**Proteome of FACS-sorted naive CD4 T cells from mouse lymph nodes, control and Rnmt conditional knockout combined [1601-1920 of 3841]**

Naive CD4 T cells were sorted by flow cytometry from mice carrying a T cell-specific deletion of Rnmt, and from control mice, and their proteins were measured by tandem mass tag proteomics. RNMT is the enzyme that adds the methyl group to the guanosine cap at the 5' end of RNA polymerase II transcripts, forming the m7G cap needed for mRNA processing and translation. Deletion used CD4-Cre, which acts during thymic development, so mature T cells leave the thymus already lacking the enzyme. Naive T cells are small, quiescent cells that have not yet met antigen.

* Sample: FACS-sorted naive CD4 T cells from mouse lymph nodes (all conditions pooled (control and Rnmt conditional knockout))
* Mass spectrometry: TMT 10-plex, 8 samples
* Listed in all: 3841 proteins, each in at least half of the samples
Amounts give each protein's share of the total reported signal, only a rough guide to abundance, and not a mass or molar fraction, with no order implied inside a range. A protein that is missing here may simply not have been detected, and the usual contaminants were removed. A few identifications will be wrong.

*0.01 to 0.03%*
* Abhd12 (Lysophosphatidylserine lipase ABHD12)
* Acad8 (Isobutyryl-CoA dehydrogenase, mitochondrial)
* Acad9 (Complex I assembly factor ACAD9, mitochondrial)
* Acss1 (Acetyl-coenzyme A synthetase 2-like, mitochondrial)
* Afg2a (ATPase family gene 2 protein homolog A)
* Aimp2 (Aminoacyl tRNA synthase complex-interacting multifunctional protein 2)
* Akap8l (A-kinase anchor protein 8-like)
* Akap9 (A-kinase anchor protein 9)
* Aldh1b1 (Aldehyde dehydrogenase X, mitochondrial)
* Aldh2 (Aldehyde dehydrogenase, mitochondrial)
* Alg10b (Dol-P-Glc:Glc(2)Man(9)GlcNAc(2)-PP-Dol alpha-1,2-glucosyltransferase)
* Amfr (E3 ubiquitin-protein ligase AMFR)
* Angel2 (Protein angel homolog 2)
* Ankrd17 (Ankyrin repeat domain-containing protein 17)
* Ap1g2 (AP-1 complex subunit gamma-like 2)
* Ap3b1 (AP-3 complex subunit beta-1)
* Ap3d1 (AP-3 complex subunit delta-1)
* Arhgap17 (Rho GTPase-activating protein 17)
* Arhgef7 (Rho guanine nucleotide exchange factor 7)
* Arl6ip4 (ADP-ribosylation factor-like protein 6-interacting protein 4)
* Armc8 (Armadillo repeat-containing protein 8)
* Armt1 (Damage-control phosphatase ARMT1)
* Arpc5 (Actin-related protein 2/3 complex subunit 5)
* Asap1 (Arf-GAP with SH3 domain, ANK repeat and PH domain-containing protein 1)
* Aspscr1 (Tether containing UBX domain for GLUT4)
* Asrgl1 (Isoaspartyl peptidase/L-asparaginase)
* Ate1 (Arginyl-tRNA--protein transferase 1)
* Atp5pb (ATP synthase peripheral stalk subunit b, mitochondrial)
* Atp6v0a2 (V-type proton ATPase 116 kDa subunit a 2)
* Baz1a (Bromodomain adjacent to zinc finger domain protein 1A)
* Bcl2 (Apoptosis regulator Bcl-2)
* Bles03 (UPF0696 protein C11orf68 homolog)
* Brd2 (Bromodomain-containing protein 2)
* Bud23 (18S rRNA (guanine-N(7))-methyltransferase)
* C1qbp (Complement component 1 Q subcomponent-binding protein, mitochondrial)
* Camk1d (Calcium/calmodulin-dependent protein kinase type 1D)
* Carm1 (Histone-arginine methyltransferase CARM1)
* Casp6 (Caspase-6)
* Cbll1 (E3 ubiquitin-protein ligase Hakai)
* Cc2d1a (Coiled-coil and C2 domain-containing protein 1A)
* Ccdc43 (Coiled-coil domain-containing protein 43)
* Cdc23 (Cell division cycle protein 23 homolog)
* Cdk9 (Cyclin-dependent kinase 9)
* Cenpc (Centromere protein C)
* Cep120 (Centrosomal protein of 120 kDa)
* Cep57 (Centrosomal protein of 57 kDa)
* Chdh (Choline dehydrogenase, mitochondrial)
* Chlsn (Cholesin)
* Chmp6 (Charged multivesicular body protein 6)
* Chtop (Chromatin target of PRMT1 protein)
* Clasp1 (CLIP-associating protein 1)
* Clpb (Mitochondrial disaggregase)
* Cluh (Clustered mitochondria protein homolog)
* Cops2 (COP9 signalosome complex subunit 2)
* Cpt1a (Carnitine O-palmitoyltransferase 1, liver isoform)
* Cpt2 (Carnitine O-palmitoyltransferase 2, mitochondrial)
* Crnkl1 (Crooked neck-like protein 1)
* Csnk1d (Casein kinase I isoform delta)
* Ctcf (Transcriptional repressor CTCF)
* Cwf19l1 (CWF19-like protein 1)
* Cyc1 (Cytochrome c1, heme protein, mitochondrial)
* Cyp2s1 (Cytochrome P450 2S1)
* Cyria (CYFIP-related Rac1 interactor A)
* Dcaf5 (DDB1- and CUL4-associated factor 5)
* Ddx19a (ATP-dependent RNA helicase DDX19A)
* Ddx31 (ATP-dependent DNA helicase DDX31)
* Ddx51 (ATP-dependent RNA helicase DDX51)
* Dhx29 (ATP-dependent RNA helicase DHX29)
* Dhx58 (ATP-dependent RNA helicase DHX58)
* Dhx8 (ATP-dependent RNA helicase DHX8)
* Dnaja3 (DnaJ homolog subfamily A member 3, mitochondrial)
* Dnajc10 (DnaJ homolog subfamily C member 10)
* Dok2 (Docking protein 2)
* Dpp4 (Dipeptidyl peptidase 4)
* Eci1 (Enoyl-CoA delta isomerase 1, mitochondrial)
* Edc4 (Enhancer of mRNA-decapping protein 4)
* Eeig1 (Early estrogen-induced gene 1 protein)
* Eml3 (Echinoderm microtubule-associated protein-like 3)
* Endog (Endonuclease G, mitochondrial)
* Epb41l1 (Band 4.1-like protein 1)
* Eps15 (Epidermal growth factor receptor substrate 15)
* Ermp1 (Endoplasmic reticulum metallopeptidase 1)
* Ets1 (Protein C-ets-1)
* Exoc1 (Exocyst complex component 1)
* Exosc4 (Exosome complex component RRP41)
* F13a1 (Coagulation factor XIII A chain)
* Fhod1 (FH1/FH2 domain-containing protein 1)
* Frg1 (Protein FRG1)
* Fto (Alpha-ketoglutarate-dependent dioxygenase FTO)
* Ftsj3 (pre-rRNA 2'-O-ribose RNA methyltransferase FTSJ3)
* Galnt7 (N-acetylgalactosaminyltransferase 7)
* Galt (Galactose-1-phosphate uridylyltransferase)
* Gatad2a (Transcriptional repressor p66 alpha)
* Gbp3 (Guanylate-binding protein 3)
* Glul (Glutamine synthetase)
* Gna13 (Guanine nucleotide-binding protein subunit alpha-13)
* Gnai3 (Guanine nucleotide-binding protein G(i) subunit alpha-3)
* Golga2 (Golgin subfamily A member 2)
* Gpalpp1 (GPALPP motifs-containing protein 1)
* Gpkow (G-patch domain and KOW motifs-containing protein)
* Gps1 (COP9 signalosome complex subunit 1)
* Grap (GRB2-related adapter protein)
* Gss (Glutathione synthetase)
* Gtf3c4 (General transcription factor 3C polypeptide 4)
* H2-T23 (H-2 class I histocompatibility antigen, D-37 alpha chain)
* Hexa (Beta-hexosaminidase subunit alpha)
* Hivep2/Hivep1 (Transcription factor HIVEP2)
* Hmg20a (High mobility group protein 20A)
* Hmga1 (High mobility group protein HMG-I/HMG-Y)
* Hnrnph1 (Heterogeneous nuclear ribonucleoprotein H)
* Hsdl2 (Hydroxysteroid dehydrogenase-like protein 2)
* Htt (Huntingtin)
* Iars2 (Isoleucine--tRNA ligase, mitochondrial)
* Ifit1 (Antiviral innate immune response effector IFIT1)
* Igbp1 (Immunoglobulin-binding protein 1)
* Ik (Protein Red)
* Imp4 (U3 small nucleolar ribonucleoprotein protein IMP4)
* Ino80 (Chromatin-remodeling ATPase INO80)
* Inpp1 (Inositol polyphosphate 1-phosphatase)
* Ints2 (Integrator complex subunit 2)
* Ipo9 (Importin-9)
* Irf2bp1 (Interferon regulatory factor 2-binding protein 1)
* Ist1 (IST1 homolog)
* Isy1 (Pre-mRNA-splicing factor ISY1 homolog)
* Itgb3 (Integrin beta-3)
* Ivd (Isovaleryl-CoA dehydrogenase, mitochondrial)
* Jakmip1 (Janus kinase and microtubule-interacting protein 1)
* Kat6a (Histone acetyltransferase KAT6A)
* Kif21b (Kinesin-like protein KIF21B)
* Kmt2a (Histone-lysine N-methyltransferase 2A)
* Kmt2b (Histone-lysine N-methyltransferase 2B)
* Kti12 (Protein KTI12 homolog)
* Larp7 (La-related protein 7)
* Ldlrap1 (Low density lipoprotein receptor adapter protein 1)
* Limk2 (LIM domain kinase 2)
* Lims1 (LIM and senescent cell antigen-like-containing domain protein 1)
* Llgl1 (Lethal(2) giant larvae protein homolog 1)
* Lrch4 (Leucine-rich repeat and calponin homology domain-containing protein 4)
* Lsg1 (Large subunit GTPase 1 homolog)
* Lsm4 (U6 snRNA-associated Sm-like protein LSm4)
* Maea (E3 ubiquitin-protein transferase MAEA)
* Man2a1 (Alpha-mannosidase 2)
* Manba (Beta-mannosidase)
* Mapk3 (Mitogen-activated protein kinase 3)
* Mcat (Malonyl-CoA-acyl carrier protein transacylase, mitochondrial)
* Mdp1 (Magnesium-dependent phosphatase 1)
* Mepce (7SK snRNA methylphosphate capping enzyme)
* Metap1 (Methionine aminopeptidase 1)
* Mios (GATOR2 complex protein MIOS)
* Mmtag2 (Multiple myeloma tumor-associated protein 2 homolog)
* Mmut (Methylmalonyl-CoA mutase, mitochondrial)
* Mob4 (MOB-like protein phocein)
* Mrpl39 (Large ribosomal subunit protein mL39)
* Mrps5 (Small ribosomal subunit protein uS5m)
* Mrps9 (Small ribosomal subunit protein uS9m)
* Mta3 (Metastasis-associated protein MTA3)
* Mtmr12 (Myotubularin-related protein 12)
* Mtmr4 (Phosphatidylinositol-3,5-bisphosphate 3-phosphatase MTMR4)
* Mtor (Serine/threonine-protein kinase mTOR)
* Mvp (Major vault protein)
* Myef2 (Myelin expression factor 2)
* Nab2 (NGFI-A-binding protein 2)
* Nadk2 (NAD kinase 2, mitochondrial)
* Nae1 (NEDD8-activating enzyme E1 regulatory subunit)
* Nans (N-acetylneuraminate-9-phosphate synthase)
* Napg (Gamma-soluble NSF attachment protein)
* Nat2 (Arylamine N-acetyltransferase 2)
* Ncdn (Neurochondrin)
* Ncln (BOS complex subunit NCLN)
* Ndufa12 (NADH dehydrogenase [ubiquinone] 1 alpha subcomplex subunit 12)
* Ndufaf1 (Complex I intermediate-associated protein 30, mitochondrial)
* Ndufb3 (NADH dehydrogenase [ubiquinone] 1 beta subcomplex subunit 3)
* Necap2 (Adaptin ear-binding coat-associated protein 2)
* Nf2 (Merlin)
* Ngdn (Neuroguidin)
* Nit1 (Deaminated glutathione amidase)
* Nol10 (Nucleolar protein 10)
* Nop16 (Nucleolar protein 16)
* Nosip (Nitric oxide synthase-interacting protein)
* Nrbp1 (Nuclear receptor-binding protein)
* Nrdc (Nardilysin)
* Nt5c3b (7-methylguanosine phosphate-specific 5'-nucleotidase)
* Nudt3 (Diphosphoinositol polyphosphate phosphohydrolase 1)
* Nvl (Nuclear valosin-containing protein-like)
* Ostf1 (Osteoclast-stimulating factor 1)
* Otud4 (OTU domain-containing protein 4)
* Pank4 (4'-phosphopantetheine phosphatase)
* Parp14 (Protein mono-ADP-ribosyltransferase PARP14)
* Pccb (Propionyl-CoA carboxylase beta chain, mitochondrial)
* Pdcd6 (Programmed cell death protein 6)
* Pde12 (2',5'-phosphodiesterase 12)
* Pdhx (Pyruvate dehydrogenase protein X component, mitochondrial)
* Pecam1 (Platelet endothelial cell adhesion molecule)
* Pgp (Glycerol-3-phosphate phosphatase)
* Phip (PH-interacting protein)
* Phldb2 (Pleckstrin homology-like domain family B member 2)
* Phrf1 (PHD and RING finger domain-containing protein 1)
* Pi4ka (Phosphatidylinositol 4-kinase alpha)
* Pkn1 (Serine/threonine-protein kinase N1)
* Plekha2 (Pleckstrin homology domain-containing family A member 2)
* Plin3 (Perilipin-3)
* Pnisr (Arginine/serine-rich protein PNISR)
* Polb (DNA polymerase beta)
* Poldip2 (Polymerase delta-interacting protein 2)
* Ppa1 (Inorganic pyrophosphatase)
* Ppm1a (Protein phosphatase 1A)
* Ppp2r1b (Serine/threonine-protein phosphatase 2A 65 kDa regulatory subunit A beta isoform)
* Ppp2r5c (Serine/threonine-protein phosphatase 2A 56 kDa regulatory subunit gamma isoform)
* Ppp6r3 (Serine/threonine-protein phosphatase 6 regulatory subunit 3)
* Pqbp1 (Polyglutamine-binding protein 1)
* Prdx6 (Peroxiredoxin-6)
* Prkacb (cAMP-dependent protein kinase catalytic subunit beta)
* Prps2 (Ribose-phosphate pyrophosphokinase 2)
* Prpsap1 (Phosphoribosyl pyrophosphate synthase-associated protein 1)
* Prr14 (Proline-rich protein 14)
* Psat1 (Phosphoserine aminotransferase)
* Psma4 (Proteasome subunit alpha type-4)
* Psmb2 (Proteasome subunit beta type-2)
* Psmd13 (26S proteasome non-ATPase regulatory subunit 13)
* Psme3ip1 (PSME3-interacting protein)
* Ptgr3 (Prostaglandin reductase-3)
* Ptpn7 (Tyrosine-protein phosphatase non-receptor type 7)
* Pus7l (Pseudouridylate synthase PUS7L)
* Rab3d (Ras-related protein Rab-3D)
* Rae1 (mRNA export factor)
* Rassf5 (Ras association domain-containing protein 5)
* Rbm15b (Putative RNA-binding protein 15B)
* Rcc1 (Regulator of chromosome condensation)
* Rchy1 (RING finger and CHY zinc finger domain-containing protein 1)
* Rcsd1 (CapZ-interacting protein)
* Rgs14 (Regulator of G-protein signaling 14)
* Rgs3 (Regulator of G-protein signaling 3)
* Riox1 (Ribosomal oxygenase 1)
* Rpa2 (Replication protein A 32 kDa subunit)
* Rps23 (Small ribosomal subunit protein uS12)
* Rps24 (Small ribosomal subunit protein eS24)
* Rrp15 (RRP15-like protein)
* Rtcb (RNA-splicing ligase RtcB homolog)
* Samm50 (Sorting and assembly machinery component 50 homolog)
* Sec23a (Protein transport protein Sec23A)
* Senp1 (Sentrin-specific protease 1)
* Setd2 (Histone-lysine N-methyltransferase SETD2)
* Setdb1 (Histone-lysine N-methyltransferase SETDB1)
* Sh3glb1 (Endophilin-B1)
* Skic8 (Superkiller complex protein 8)
* Slc25a22/Slc25a18 (Mitochondrial glutamate carrier 1)
* Slc3a2 (Amino acid transporter heavy chain SLC3A2)
* Slc7a6os (Probable RNA polymerase II nuclear localization protein SLC7A6OS)
* Slu7 (Pre-mRNA-splicing factor SLU7)
* Slx9 (Ribosome biogenesis protein SLX9 homolog)
* Smc4 (Structural maintenance of chromosomes protein 4)
* Smpd4 (Sphingomyelin phosphodiesterase 4)
* Snap23 (Synaptosomal-associated protein 23)
* Snrpb2 (U2 small nuclear ribonucleoprotein B'')
* Spag7 (Sperm-associated antigen 7)
* Sri (Sorcin)
* Srp54 (Signal recognition particle subunit SRP54)
* Srsf5 (Serine/arginine-rich splicing factor 5)
* Srsf9 (Serine/arginine-rich splicing factor 9)
* Ssbp1 (Single-stranded DNA-binding protein, mitochondrial)
* Ssr3 (Translocon-associated protein subunit gamma)
* Stk17b (Serine/threonine-protein kinase 17B)
* Stk26 (Serine/threonine-protein kinase 26)
* Strbp (Spermatid perinuclear RNA-binding protein)
* Stt3b (Dolichyl-diphosphooligosaccharide--protein glycosyltransferase subunit STT3B)
* Stx4 (Syntaxin-4)
* Stx7 (Syntaxin-7)
* Stxbp3 (Syntaxin-binding protein 3)
* Taf5l (TAF5-like RNA polymerase II p300/CBP-associated factor-associated factor 65 kDa subunit 5L)
* Tbc1d1 (TBC1 domain family member 1)
* Tbc1d17 (TBC1 domain family member 17)
* Tbc1d22a (TBC1 domain family member 22A)
* Tes (Testin)
* Thoc6 (THO complex subunit 6 homolog)
* Tiprl (TIP41-like protein)
* Tkfc (Triokinase/FMN cyclase)
* Tm9sf2 (Transmembrane 9 superfamily member 2)
* Tm9sf4 (Transmembrane 9 superfamily member 4)
* Tmem109 (Voltage-gated monoatomic cation channel TMEM109)
* Tmod3 (Tropomodulin-3)
* Tmx2 (Thioredoxin-related transmembrane protein 2)
* Tmx3 (Protein disulfide-isomerase TMX3)
* Tomm40 (Mitochondrial import receptor subunit TOM40 homolog)
* Tp53bp1 (TP53-binding protein 1)
* Trappc13 (Trafficking protein particle complex subunit 13)
* Tsr1 (Pre-rRNA-processing protein TSR1 homolog)
* Tubg1/Tubg2 (Tubulin gamma-1 chain)
* Tubgcp5 (Gamma-tubulin complex component 5)
* Twf1 (Twinfilin-1)
* Txndc17 (Thioredoxin domain-containing protein 17)
* Ubap2 (Ubiquitin-associated protein 2)
* Ubap2l (Ubiquitin-associated protein 2-like)
* Ube2k (Ubiquitin-conjugating enzyme E2 K)
* Uchl5 (Ubiquitin carboxyl-terminal hydrolase isozyme L5)
* Uckl1 (Uridine-cytidine kinase-like 1)
* Urb1 (Nucleolar pre-ribosomal-associated protein 1)
* Usp19 (Ubiquitin carboxyl-terminal hydrolase 19)
* Usp25 (Ubiquitin carboxyl-terminal hydrolase 25)
* Usp8 (Ubiquitin carboxyl-terminal hydrolase 8)
* Utp25 (U3 small nucleolar RNA-associated protein 25 homolog)
* Vcpip1 (Deubiquitinating protein VCPIP1)
* Vps13a (Intermembrane lipid transfer protein VPS13A)
* Vps18 (Vacuolar protein sorting-associated protein 18 homolog)
* Vps26a (Vacuolar protein sorting-associated protein 26A)
* Vps4a (Vacuolar protein sorting-associated protein 4A)
* Wars1 (Tryptophan--tRNA ligase, cytoplasmic)
* Wdr6 (tRNA (34-2'-O)-methyltransferase regulator WDR6)
* Wdr76 (WD repeat-containing protein 76)
* Wdr77 (Methylosome protein WDR77)
* Wrnip1 (ATPase WRNIP1)
* Xrn1 (5'-3' exoribonuclease 1)
* Yars2 (Tyrosine--tRNA ligase, mitochondrial)
* Ybx1 (Y-box-binding protein 1)
* Ylpm1 (YLP motif-containing protein 1)
* Ywhab (14-3-3 protein beta/alpha)
* Zbp1 (Z-DNA-binding protein 1)
* Zc3h14 (Zinc finger CCCH domain-containing protein 14)
* Zcchc7 (Zinc finger CCHC domain-containing protein 7)
* Znf207 (BUB3-interacting and GLEBS motif-containing protein ZNF207)
* Znf326 (DBIRD complex subunit ZNF326)